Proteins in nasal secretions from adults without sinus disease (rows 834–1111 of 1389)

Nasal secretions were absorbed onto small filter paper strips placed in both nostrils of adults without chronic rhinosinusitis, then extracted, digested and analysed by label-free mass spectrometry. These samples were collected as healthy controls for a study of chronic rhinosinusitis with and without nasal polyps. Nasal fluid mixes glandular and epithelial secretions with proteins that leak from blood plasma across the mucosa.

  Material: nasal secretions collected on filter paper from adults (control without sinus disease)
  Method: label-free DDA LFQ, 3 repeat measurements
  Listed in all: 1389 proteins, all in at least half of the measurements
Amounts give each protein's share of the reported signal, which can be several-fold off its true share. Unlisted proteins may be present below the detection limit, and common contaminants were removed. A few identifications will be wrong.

PSMD6: 14 ppm; STX7: 14 ppm; FAH: 14 ppm; OSTF1: 13 ppm; FAM3B: 13 ppm; C1QA: 13 ppm; HNRNPR: 13 ppm; RNASET2: 13 ppm; TSNAX: 13 ppm; AARS1: 13 ppm; ERAP1: 13 ppm; RAB11FIP1: 13 ppm; PSMC1: 13 ppm; FERMT3: 13 ppm; DDAH2: 13 ppm; ALAD: 13 ppm; SCGB2A1: 13 ppm; PADI4: 13 ppm; ARG1: 13 ppm; PSMD4: 13 ppm; SF3B2: 12 ppm; MUC1: 12 ppm; SEC16A: 12 ppm; PGP: 12 ppm; GCLM: 12 ppm; XRCC6: 12 ppm; PAFAH1B3: 12 ppm.
SERPINB8: 12 ppm; LZTFL1: 12 ppm; ALDH1L1: 12 ppm; BPGM: 12 ppm; GNB1/GNB4: 12 ppm; AHSP: 12 ppm; BIN2: 12 ppm; IGLV2-11: 11 ppm; EPS8L1: 11 ppm; IGFBP2: 11 ppm; ILF3: 11 ppm; IRGQ: 11 ppm; F5: 11 ppm; DDI2: 11 ppm; TNC: 11 ppm; CKB: 11 ppm; AHSA1: 11 ppm; EIF3B: 11 ppm; CHL1: 11 ppm; RPS3: 11 ppm; IDE: 11 ppm; SEC22B: 11 ppm; F11: 11 ppm; COPB1: 11 ppm; GARS1: 11 ppm; GALNT6: 11 ppm; DSP: 11 ppm.
UCHL3: 11 ppm; SEC31A: 11 ppm; RPL18: 11 ppm; CANX: 11 ppm; SAA4: 11 ppm; SHPK: 11 ppm; RPS6KA3: 11 ppm; PUF60: 11 ppm; THBS1: 11 ppm; ALDH16A1: 11 ppm; PSMD12: 10 ppm; IGFBP7: 10 ppm; PLBD1: 10 ppm; A0A087X0N5: 10 ppm; ANPEP: 10 ppm; IGLV6-57: 10 ppm; HNRNPUL1: 10 ppm; LYPLAL1: 10 ppm; HDLBP: 10 ppm; OLA1: 10 ppm; RPS5: 10 ppm; IVL: 10 ppm; UBA2: 9.9 ppm; NUDT5: 9.8 ppm; TUBB: 9.8 ppm; EIF3I: 9.7 ppm; MAP4: 9.7 ppm.
TPP2: 9.7 ppm; SNCA: 9.7 ppm; KCTD12: 9.6 ppm; ELOC: 9.5 ppm; SNX3: 9.4 ppm; CTSA: 9.4 ppm; CD59: 9.3 ppm; EIF4A2: 9.3 ppm; PAICS: 9.3 ppm; SDF4: 9.2 ppm; FOLR1: 9.2 ppm; TACC2: 9.2 ppm; PSMD8: 9.2 ppm; RPS9: 9.1 ppm; GRHPR: 9 ppm; EPRS1: 9 ppm; STAT3: 9 ppm; ALDH2: 8.9 ppm; RPS21: 8.9 ppm; PRSS8: 8.9 ppm; RPS16: 8.8 ppm; HNRNPH3: 8.8 ppm; TUBB2A/TUBB2B: 8.8 ppm; RPS8: 8.8 ppm; HPR: 8.7 ppm; BPIFB4: 8.7 ppm; ERP29: 8.7 ppm.
RABEP2: 8.6 ppm; FETUB: 8.6 ppm; RUVBL2: 8.6 ppm; MEMO1: 8.6 ppm, found in 2 of 3; GLRX3: 8.5 ppm; ARL3: 8.5 ppm; GRN: 8.4 ppm; HPRT1: 8.4 ppm; SARNP: 8.4 ppm; FH: 8.4 ppm; PSMD13: 8.3 ppm; VTA1: 8.3 ppm; CYB5R2: 8.2 ppm; DENR: 8.2 ppm; GALNT5: 8.2 ppm; ELOB: 8.2 ppm; FKBP4: 8.2 ppm; EIF6: 8.1 ppm, found in 2 of 3; UBA7: 8.1 ppm; ADRM1: 8 ppm; TTN: 8 ppm; ICAM1: 8 ppm; C11orf54: 8 ppm; EIF3D: 8 ppm; CTSZ: 8 ppm; PFDN2: 8 ppm; SRI: 7.9 ppm.
SEPTIN7: 7.9 ppm; PHPT1: 7.8 ppm; DYNLRB1/DYNLRB2: 7.8 ppm; GNAI2/GNAI1: 7.8 ppm; PSMD5: 7.8 ppm; SARG: 7.7 ppm; RBMX/RBMXL1: 7.7 ppm; PPP2R2A: 7.6 ppm; ACAT2: 7.6 ppm; PRKACB/PRKACA: 7.6 ppm; EIF3H: 7.5 ppm; SUB1: 7.5 ppm; NCCRP1: 7.4 ppm; SHBG: 7.4 ppm; RBKS: 7.4 ppm; SND1: 7.3 ppm; NT5C3A: 7.3 ppm; NT5C2: 7.2 ppm; RPL15: 7.2 ppm; IMPDH2: 7.2 ppm; RUVBL1: 7.1 ppm; NIT1: 7.1 ppm; CHMP4A: 7 ppm; PRMT1: 6.9 ppm; CKMT1A: 6.9 ppm; PPP1CA: 6.9 ppm; AIMP1: 6.9 ppm.
EIF2S1: 6.8 ppm; PPCS: 6.8 ppm; IGKV1-39: 6.7 ppm; POLR2H: 6.7 ppm; DNM2: 6.7 ppm; ARFGAP3: 6.6 ppm; CD44: 6.6 ppm; UCHL1: 6.5 ppm; EIF3A: 6.5 ppm; PSMC3: 6.5 ppm; STK24: 6.4 ppm; GSTM2: 6.4 ppm; SHTN1: 6.4 ppm; NIBAN1: 6.4 ppm; PDIA6: 6.4 ppm; DCXR: 6.3 ppm; BTF3L4: 6.3 ppm; GYG1: 6.3 ppm, found in 2 of 3; PCNP: 6.3 ppm; A2ML1: 6.3 ppm; SERPINA5: 6.2 ppm; C4BPB: 6.2 ppm, found in 2 of 3; RPL7A: 6.2 ppm; TXNL1: 6.2 ppm; NECTIN4: 6.2 ppm; EIF3C/EIF3CL: 6.2 ppm; AAMDC: 6.1 ppm.
DLST: 6.1 ppm; MTAP: 6.1 ppm; EIF3F: 6.1 ppm; RPL12: 6.1 ppm; BST1: 6.1 ppm; PAK2: 6.1 ppm; GAA: 6 ppm; RPS4X/RPS4Y2/RPS4Y1: 6 ppm; NMT1: 6 ppm; ADI1: 6 ppm; DNAJB1: 5.9 ppm; SMS: 5.9 ppm; ACO1: 5.9 ppm; GNS: 5.9 ppm; MPST: 5.9 ppm; BPI: 5.9 ppm; ABRACL: 5.9 ppm; SEMG2: 5.9 ppm; ACP1: 5.8 ppm; SARS1: 5.8 ppm; BLMH: 5.8 ppm; RAB5B: 5.8 ppm; YBX3: 5.7 ppm; PNPO: 5.7 ppm; HK1: 5.7 ppm; MUC16: 5.6 ppm; GGH: 5.6 ppm.
RPS20: 5.6 ppm; CD63: 5.6 ppm; HNRNPA3: 5.5 ppm; IGHV3OR15-7: 5.5 ppm; PSMC6: 5.5 ppm; RPS14: 5.5 ppm, found in 2 of 3; EML4: 5.5 ppm; CTSL: 5.5 ppm; ARHGAP18: 5.5 ppm; AK1: 5.5 ppm; CHIT1: 5.5 ppm; FUS/TAF15: 5.5 ppm; TKFC: 5.5 ppm; PPP1R7: 5.4 ppm; AP2M1: 5.4 ppm; CD163: 5.4 ppm; RPL28: 5.4 ppm; PPP5C: 5.3 ppm; DCUN1D1: 5.3 ppm; ERP44: 5.3 ppm; PLS1: 5.3 ppm; TMPRSS11D: 5.3 ppm; PPM1A: 5.3 ppm; RPL6: 5.2 ppm; FNTA: 5.2 ppm; UBXN1: 5.2 ppm; CA13: 5.2 ppm.
PFDN1: 5.1 ppm; EIF3L: 5.1 ppm; GP2: 5.1 ppm; COPS4: 5 ppm; UBA3: 5 ppm; PTER: 5 ppm; SEPTIN11: 5 ppm; RBM8A: 5 ppm; NUDT3: 4.9 ppm; PPIL3: 4.9 ppm; UBE2K: 4.9 ppm; HLA-C/HLA-B: 4.9 ppm; CANT1: 4.8 ppm; VPS29: 4.8 ppm; RPL11: 4.8 ppm; RALA: 4.8 ppm; ATP1A1/ATP1A3/ATP1A2: 4.8 ppm; TNPO1: 4.8 ppm; RPL7: 4.8 ppm; DDX39B/DDX39A: 4.7 ppm; TES: 4.7 ppm; NIF3L1: 4.7 ppm; ARMT1: 4.7 ppm; LSR: 4.7 ppm; CENPE: 4.6 ppm; FLII: 4.6 ppm; CAPN13: 4.6 ppm.
SCPEP1: 4.6 ppm; RAB27A: 4.6 ppm; RPE: 4.5 ppm; PMM2: 4.5 ppm; HNMT: 4.5 ppm, found in 2 of 3; TPD52L1: 4.5 ppm; RPS6: 4.5 ppm; LYN/HCK: 4.5 ppm.